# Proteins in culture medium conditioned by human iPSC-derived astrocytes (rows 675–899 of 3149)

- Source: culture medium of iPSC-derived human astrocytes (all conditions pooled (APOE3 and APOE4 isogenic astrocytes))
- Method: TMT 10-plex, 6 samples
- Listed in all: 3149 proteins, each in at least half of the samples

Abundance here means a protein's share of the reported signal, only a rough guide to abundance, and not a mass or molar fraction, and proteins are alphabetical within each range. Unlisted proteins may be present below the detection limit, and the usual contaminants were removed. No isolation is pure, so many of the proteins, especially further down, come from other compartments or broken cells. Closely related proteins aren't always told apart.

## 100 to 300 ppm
gene name,accession,description,usual location
ABAT,P80404,"4-aminobutyrate aminotransferase, mitochondrial",mitochondrion
ABHD14A,Q9BUJ0,Protein ABHD14A,cytoplasm and membrane
ACAT1,P24752,"Acetyl-CoA acetyltransferase, mitochondrial",mitochondrion
ACLY,P53396,ATP-citrate synthase,cytoplasm and cytosol
ACOT7,O00154,Cytosolic acyl coenzyme A thioester hydrolase,cytoplasm and cytosol
ADAM10,O14672,Disintegrin and metalloproteinase domain-containing protein 10,cell membrane and Golgi
ADAMTS15,Q8TE58,A disintegrin and metalloproteinase with thrombospondin motifs 15,secreted and extracellular space
ADAMTSL1,Q8N6G6,ADAMTS-like protein 1,secreted and extracellular space
AIMP1,Q12904,Aminoacyl tRNA synthase complex-interacting multifunctional protein 1,nucleus and cytoplasm
ANK2,Q01484,Ankyrin-2,cytoplasm and cytoskeleton
ANP32B,Q92688,Acidic leucine-rich nuclear phosphoprotein 32 family member B,nucleus and cytoplasm
API5,Q9BZZ5,Apoptosis inhibitor 5,nucleus and cytoplasm
ARHGDIA,P52565,Rho GDP-dissociation inhibitor 1,cytoplasm
ARL3,P36405,ADP-ribosylation factor-like protein 3,Golgi and cytoplasm
ARPC1B,O15143,Actin-related protein 2/3 complex subunit 1B,cytoplasm and cytoskeleton
ARPC4,P59998,Actin-related protein 2/3 complex subunit 4,cytoplasm and cytoskeleton
ARPC5,O15511,Actin-related protein 2/3 complex subunit 5,cytoplasm and cytoskeleton
ATP5F1A,P25705,"ATP synthase F(1) complex subunit alpha, mitochondrial",mitochondrion and cell membrane
ATP6AP1,Q15904,V-type proton ATPase subunit S1,endoplasmic reticulum and cytoplasmic vesicle
ATP6V1A,P38606,V-type proton ATPase catalytic subunit A,cytoplasm and cytosol
ATRN,O75882,Attractin,cell membrane and secreted
B4GALT1,P15291,"Beta-1,4-galactosyltransferase 1",Golgi and cell membrane
BZW1,Q7L1Q6,eIF5-mimic protein 2,
CADM1,Q9BY67,Cell adhesion molecule 1,cell membrane and synapse
CAMK2D,Q13557,Calcium/calmodulin-dependent protein kinase type II subunit delta,cell membrane and sarcolemma
CAPN2,P17655,Calpain-2 catalytic subunit,cytoplasm and cell membrane
CARS1,P49589,"Cysteine--tRNA ligase, cytoplasmic",cytoplasm
CCDC124,Q96CT7,Coiled-coil domain-containing protein 124,cytoplasm and cytoskeleton
CCDC80,Q76M96,Coiled-coil domain-containing protein 80,secreted and extracellular space
CD9,P21926,CD9 antigen,cell membrane and membrane
CELSR1,Q9NYQ6,Cadherin EGF LAG seven-pass G-type receptor 1,cell membrane
CHMP3,Q9Y3E7,Charged multivesicular body protein 3,cytoplasm and cytosol
CHMP4B,Q9H444,Charged multivesicular body protein 4b,cytoplasm and cytosol
CHST14,Q8NCH0,Carbohydrate sulfotransferase 14,Golgi
CHST6,Q9GZX3,Carbohydrate sulfotransferase 6,Golgi
CMPK1,P30085,UMP-CMP kinase,nucleus and cytoplasm
COPA,P53621,Coatomer subunit alpha,cytoplasm and Golgi
COPB1,P53618,Coatomer subunit beta,cytoplasm and Golgi
COPS2,P61201,COP9 signalosome complex subunit 2,cytoplasm and nucleus
COPS4,Q9BT78,COP9 signalosome complex subunit 4,cytoplasm and nucleus
COPS8,Q99627,COP9 signalosome complex subunit 8,cytoplasm and nucleus
CPXM1,Q96SM3,Probable carboxypeptidase X1,secreted
CRIM1,Q9NZV1,Cysteine-rich motor neuron 1 protein,secreted and cell membrane
CRIP2,P52943,Cysteine-rich protein 2,
CRKL,P46109,Crk-like protein,
CTTN,Q14247,Src substrate cortactin,cytoplasm and cytoskeleton
CYRIB,Q9NUQ9,CYFIP-related Rac1 interactor B,membrane and mitochondrion
CZIB,Q9NWV4,CXXC motif containing zinc binding protein,
DAP,P51397,Death-associated protein 1,
DBNL,Q9UJU6,Drebrin-like protein,cytoplasm and cytoskeleton
DDAH2,O95865,Putative hydrolase DDAH2,cytoplasm and mitochondrion
DFFA,O00273,DNA fragmentation factor subunit alpha,cytoplasm
DNAJC8,O75937,DnaJ homolog subfamily C member 8,nucleus
DNAJC9,Q8WXX5,DnaJ homolog subfamily C member 9,nucleus and cytoplasm
EDF1,O60869,Endothelial differentiation-related factor 1,cytoplasm and nucleus
EHD1,Q9H4M9,EH domain-containing protein 1,recycling endosome membrane and early endosome membrane
EIF4G1,Q04637,Eukaryotic translation initiation factor 4 gamma 1,cytoplasm and nucleus
EIF6,P56537,Eukaryotic translation initiation factor 6,cytoplasm and nucleus
EPB41L3,Q9Y2J2,Band 4.1-like protein 3,cytoplasm and cytoskeleton
EPRS1,P07814,Bifunctional glutamate/proline--tRNA ligase,cytoplasm and cytosol
ERAP1,Q9NZ08,Endoplasmic reticulum aminopeptidase 1,endoplasmic reticulum
FBLN2,P98095,Fibulin-2,secreted and extracellular space
FERMT2,Q96AC1,Fermitin family homolog 2,cytoplasm and cell cortex
FKBP3,Q00688,Peptidyl-prolyl cis-trans isomerase FKBP3,nucleus
GLA,P06280,Alpha-galactosidase A,lysosome
GLG1,Q92896,Golgi apparatus protein 1,Golgi and cytoplasm
GLRX,P35754,Glutaredoxin-1,cytoplasm
GM2A,P17900,Ganglioside GM2 activator,lysosome
GMFB,P60983,Glia maturation factor beta,
GPAA1,O43292,GPI-anchor transamidase component GPAA1,endoplasmic reticulum
GPI,P06744,Glucose-6-phosphate isomerase,cytoplasm and secreted
GSS,P48637,Glutathione synthetase,
HADH,Q16836,"Hydroxyacyl-coenzyme A dehydrogenase, mitochondrial",mitochondrion
HIBCH,Q6NVY1,"3-hydroxyisobutyryl-CoA hydrolase, mitochondrial",mitochondrion
HLA-A,P04439,"HLA class I histocompatibility antigen, A alpha chain",cell membrane and endoplasmic reticulum
HMGCS1,Q01581,"Hydroxymethylglutaryl-CoA synthase, cytoplasmic",cytoplasm
HNRNPH3,P31942,Heterogeneous nuclear ribonucleoprotein H3,nucleus
HNRNPU,Q00839,Heterogeneous nuclear ribonucleoprotein U,nucleus and chromosome
IDH2,P48735,"Isocitrate dehydrogenase [NADP], mitochondrial",mitochondrion
IGFBP4,P22692,Insulin-like growth factor-binding protein 4,secreted
ILF2,Q12905,Interleukin enhancer-binding factor 2,nucleus and nucleolus
IST1,P53990,IST1 homolog,cytoplasmic vesicle and cytoplasm
ITSN1,Q15811,Intersectin-1,endomembrane system and synapse
LAMP1,P11279,Lysosome-associated membrane glycoprotein 1,lysosome and endosome membrane
LETM1,O95202,Mitochondrial proton/calcium exchanger protein,mitochondrion
LFNG,Q8NES3,"Beta-1,3-N-acetylglucosaminyltransferase lunatic fringe",Golgi
LIN7C,Q9NUP9,Protein lin-7 homolog C,cell membrane and basolateral cell membrane
LMAN2,Q12907,Vesicular integral-membrane protein VIP36,endoplasmic reticulum and Golgi
LPL,P06858,Lipoprotein lipase,cell membrane and secreted
LRRC59,Q96AG4,Leucine-rich repeat-containing protein 59,microsome membrane and endoplasmic reticulum
LRRFIP2,Q9Y608,Leucine-rich repeat flightless-interacting protein 2,
LSAMP,Q13449,Limbic system-associated membrane protein,cell membrane
LTBP2,Q14767,Latent-transforming growth factor beta-binding protein 2,secreted and extracellular space
LTBP4,Q8N2S1,Latent-transforming growth factor beta-binding protein 4,secreted and extracellular space
MARS1,P56192,"Methionine--tRNA ligase, cytoplasmic",cytoplasm and cytosol
MASP1,P48740,Mannan-binding lectin serine protease 1,secreted
MGAT4B,Q9UQ53,"Alpha-1,3-mannosyl-glycoprotein 4-beta-N-acetylglucosaminyltransferase B",Golgi
MGST3,O14880,"Glutathione S-transferase 3, mitochondrial",mitochondrion
MINPP1,Q9UNW1,Multiple inositol polyphosphate phosphatase 1,endoplasmic reticulum and secreted
MVP,Q14764,Major vault protein,cytoplasm and nucleus
MX1,P20591,Interferon-induced GTP-binding protein Mx1,cytoplasm and endoplasmic reticulum
MYDGF,Q969H8,Myeloid-derived growth factor,secreted and endoplasmic reticulum
NAP1L1,P55209,Nucleosome assembly protein 1-like 1,nucleus and melanosome
NFASC,O94856,Neurofascin,cell membrane and cell junction
NIBAN2,Q96TA1,Protein Niban 2,cytoplasm and cytosol
NIT2,Q9NQR4,Omega-amidase NIT2,cytoplasm
NONO,Q15233,Non-POU domain-containing octamer-binding protein,nucleus and nucleolus
NUDT5,Q9UKK9,ADP-sugar pyrophosphatase,nucleus
OLA1,Q9NTK5,Obg-like ATPase 1,cytoplasm and nucleus
OSBP,P22059,Oxysterol-binding protein 1,cytoplasm and cytosol
PAFAH1B1,P43034,Platelet-activating factor acetylhydrolase IB subunit beta,cytoplasm and cytoskeleton
PAFAH1B3,Q15102,Platelet-activating factor acetylhydrolase IB subunit alpha1,cytoplasm
PAK2,Q13177,Serine/threonine-protein kinase PAK 2,cytoplasm and nucleus
PCBP2,Q15366,Poly(rC)-binding protein 2,nucleus and cytoplasm
PCNP,Q8WW12,PEST proteolytic signal-containing nuclear protein,nucleus
PDGFC,Q9NRA1,Platelet-derived growth factor C,cytoplasm and cytosol
PEPD,P12955,Xaa-Pro dipeptidase,
PFDN4,Q9NQP4,Prefoldin subunit 4,nucleus and cytoplasm
PFDN5,Q99471,Prefoldin subunit 5,nucleus and cytoplasm
PHPT1,Q9NRX4,14 kDa phosphohistidine phosphatase,cytoplasm
PLD3,Q8IV08,5'-3' exonuclease PLD3,endoplasmic reticulum and lysosome
PPP1R12A,O14974,Protein phosphatase 1 regulatory subunit 12A,cytoplasm and cytoskeleton
PRPH,P41219,Peripherin,cytoplasm and cytoskeleton
PSIP1,O75475,PC4 and SFRS1-interacting protein,nucleus
PSMC2,P35998,26S proteasome regulatory subunit 7,cytoplasm
PSMD1,Q99460,26S proteasome non-ATPase regulatory subunit 1,
PSME3,P61289,Proteasome activator complex subunit 3,nucleus and cytoplasm
PTGES3,Q15185,Prostaglandin E synthase 3,cytoplasm
PXDN,Q92626,Peroxidasin homolog,secreted and extracellular space
RAB11B,Q15907,Ras-related protein Rab-11B,recycling endosome membrane and cytoplasmic vesicle
RAB1A,P62820,Ras-related protein Rab-1A,Golgi and endoplasmic reticulum
RAB7A,P51149,Ras-related protein Rab-7a,cytoplasmic vesicle and phagosome membrane
RAI14,Q9P0K7,Ankycorbin,cytoplasm and cytoskeleton
RCN2,Q14257,Reticulocalbin-2,endoplasmic reticulum
RPL23A,P62750,Large ribosomal subunit protein uL23,cytoplasm and nucleus
RPL4,P36578,Large ribosomal subunit protein uL4,cytoplasm
RPL6,Q02878,Large ribosomal subunit protein eL6,cytoplasm and cytosol
RPL7A,P62424,Large ribosomal subunit protein eL8,cytoplasm
RPS20,P60866,Small ribosomal subunit protein uS10,cytoplasm
RPS23,P62266,Small ribosomal subunit protein uS12,cytoplasm and cytosol
S100A16,Q96FQ6,Protein S100-A16,nucleus and nucleolus
SARNP,P82979,SAP domain-containing ribonucleoprotein,nucleus
SARS1,P49591,"Serine--tRNA ligase, cytoplasmic",cytoplasm and nucleus
SBDS,Q9Y3A5,Ribosome maturation protein SBDS,cytoplasm and nucleus
SCP2,P22307,Sterol carrier protein 2,peroxisome and cytoplasm
SEMA3B,Q13214,Semaphorin-3B,secreted and endoplasmic reticulum
SEMA4B,Q9NPR2,Semaphorin-4B,membrane
SEPTIN9,Q9UHD8,Septin-9,cytoplasm and cytoskeleton
SERPINB6,P35237,Serpin B6,cytoplasm
SF3A1,Q15459,Splicing factor 3A subunit 1,nucleus
SH3BGR,P55822,SH3 domain-binding glutamic acid-rich protein,
SHISA5,Q8N114,Protein shisa-5,endoplasmic reticulum and nucleus
SHTN1,A0MZ66,Shootin-1,perikaryon and cell projection
SKP1,P63208,S-phase kinase-associated protein 1,
SNRPA,P09012,U1 small nuclear ribonucleoprotein A,nucleus
SRP9,P49458,Signal recognition particle 9 kDa protein,cytoplasm
SRPX2,O60687,Sushi repeat-containing protein SRPX2,secreted and cytoplasm
STX12,Q86Y82,Syntaxin-12,endosome membrane and Golgi
TAF15,Q92804,TATA-binding protein-associated factor 2N,nucleus and cytoplasm
TAX1BP3,O14907,Tax1-binding protein 3,cytoplasm and nucleus
TBCB,Q99426,Tubulin-folding cofactor B,cytoplasm and cytoskeleton
TCOF1,Q13428,Treacle protein,nucleus and nucleolus
TIGAR,Q9NQ88,"Fructose-2,6-bisphosphatase TIGAR",cytoplasm and nucleus
TIPRL,O75663,TIP41-like protein,cytoplasm
TNKS1BP1,Q9C0C2,182 kDa tankyrase-1-binding protein,nucleus and cytoplasm
TP53BP1,Q12888,TP53-binding protein 1,nucleus and chromosome
TPD52L2,O43399,Tumor protein D54,
TPP1,O14773,Tripeptidyl-peptidase 1,lysosome and melanosome
TRIM28,Q13263,Transcription intermediary factor 1-beta,nucleus
TSC22D1,Q15714,TSC22 domain family protein 1,cytoplasm and nucleus
TWSG1,Q9GZX9,Twisted gastrulation protein homolog 1,secreted
TXNDC5,Q8NBS9,Thioredoxin domain-containing protein 5,endoplasmic reticulum
TXNL1,O43396,Thioredoxin-like protein 1,cytoplasm and nucleus
USP5,P45974,Ubiquitin carboxyl-terminal hydrolase 5,cytoplasm and stress granule
VGF,O15240,Neurosecretory protein VGF,secreted and cytoplasmic vesicle
VPS35,Q96QK1,Vacuolar protein sorting-associated protein 35,cytoplasm and membrane
WASF2,Q9Y6W5,Actin-binding protein WASF2,cytoplasm and cytoskeleton
YBX1,P67809,Y-box-binding protein 1,cytoplasm and nucleus

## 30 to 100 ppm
symbol,protein id,name,usual location
AP2A2,O94973,AP-2 complex subunit alpha-2,cell membrane and membrane
ARL8A,Q96BM9,ADP-ribosylation factor-like protein 8A,late endosome membrane and lysosome
ARPC1A,Q92747,Actin-related protein 2/3 complex subunit 1A,cytoplasm and cytoskeleton
ATIC,P31939,Bifunctional purine biosynthesis protein ATIC,cytoplasm and cytosol
CAP2,P40123,Adenylyl cyclase-associated protein 2,cell membrane
CAPG,P40121,Macrophage-capping protein,nucleus and cytoplasm
CHI3L1,P36222,Chitinase-3-like protein 1,secreted and extracellular space
CLIP1,P30622,CAP-Gly domain-containing linker protein 1,cytoplasm and cytoskeleton
CLUH,O75153,Clustered mitochondria protein homolog,cytoplasm and cytoplasmic granule
CNPY3,Q9BT09,Protein canopy homolog 3,endoplasmic reticulum
COL9A3,Q14050,Collagen alpha-3(IX) chain,secreted and extracellular space
COPB2,P35606,Coatomer subunit beta',cytoplasm and cytosol
CRK,P46108,Adapter molecule crk,cytoplasm and cell membrane
CRYAB,P02511,Alpha-crystallin B chain,cytoplasm and nucleus
DARS1,P14868,"Aspartate--tRNA ligase, cytoplasmic",cytoplasm and cytosol
EIF3B,P55884,Eukaryotic translation initiation factor 3 subunit B,cytoplasm and stress granule
EIF3G,O75821,Eukaryotic translation initiation factor 3 subunit G,cytoplasm and nucleus
EML2,O95834,Echinoderm microtubule-associated protein-like 2,cytoplasm and cytoskeleton
EPS15,P42566,Epidermal growth factor receptor substrate 15,cytoplasm and cell membrane
G3BP1,Q13283,Ras GTPase-activating protein-binding protein 1,cytoplasm and cytosol
IMPA1,P29218,Inositol monophosphatase 1,cytoplasm
KPNA4,O00629,Importin subunit alpha-3,cytoplasm and nucleus
LEFTY2/LEFTY1,O00292,Left-right determination factor 2,secreted
LRP2,P98164,Low-density lipoprotein receptor-related protein 2,apical cell membrane and endosome lumen
LRRC47,Q8N1G4,Leucine-rich repeat-containing protein 47,
MANF,P55145,Mesencephalic astrocyte-derived neurotrophic factor,secreted and endoplasmic reticulum
MARCKSL1,P49006,MARCKS-related protein,cytoplasm and cytoskeleton
MBTPS1,Q14703,Membrane-bound transcription factor site-1 protease,endoplasmic reticulum and Golgi
MPI,P34949,Mannose-6-phosphate isomerase,cytoplasm
MYH14,Q7Z406,Myosin-14,
NEDD8,Q15843,Ubiquitin-like protein NEDD8,nucleus
PODXL,O00592,Podocalyxin,apical cell membrane and cell projection
PRPF19,Q9UMS4,Pre-mRNA-processing factor 19,nucleus and nucleoplasm
PSMA4,P25789,Proteasome subunit alpha type-4,cytoplasm and nucleus
PTGFRN,Q9P2B2,Prostaglandin F2 receptor negative regulator,endoplasmic reticulum and Golgi
RPS19,P39019,Small ribosomal subunit protein eS19,cytoplasm and nucleus
RPS28,P62857,Small ribosomal subunit protein eS28,cytoplasm and cytosol
RPS6,P62753,Small ribosomal subunit protein eS6,cytoplasm and nucleus
THBS4,P35443,Thrombospondin-4,endoplasmic reticulum and sarcoplasmic reticulum
THRAP3,Q9Y2W1,Thyroid hormone receptor-associated protein 3,nucleus and nucleoplasm
THY1,P04216,Thy-1 membrane glycoprotein,cell membrane
TPST2,O60704,Protein-tyrosine sulfotransferase 2,Golgi
TXNDC12,O95881,Thioredoxin domain-containing protein 12,endoplasmic reticulum
U2AF2,P26368,Splicing factor U2AF 65 kDa subunit,nucleus
UBAP2L,Q14157,Ubiquitin-associated protein 2-like,nucleus and chromosome
VBP1,P61758,Prefoldin subunit 3,cytoplasm and nucleus
XXYLT1,Q8NBI6,Xyloside xylosyltransferase 1,endoplasmic reticulum